Felis catus DPP4 (Dipeptidyl peptidase 4)

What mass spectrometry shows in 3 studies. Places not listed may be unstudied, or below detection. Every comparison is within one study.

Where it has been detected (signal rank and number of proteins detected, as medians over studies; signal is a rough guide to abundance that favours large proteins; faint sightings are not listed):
* urine  #54 of 200 (1 study)
* renal cortex  #770 of 2600 (1 study)

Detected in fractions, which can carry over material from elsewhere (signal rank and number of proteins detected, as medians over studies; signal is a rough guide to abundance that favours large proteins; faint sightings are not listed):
* kidney, amyloid fibril extract  #110 of 390 (1 study)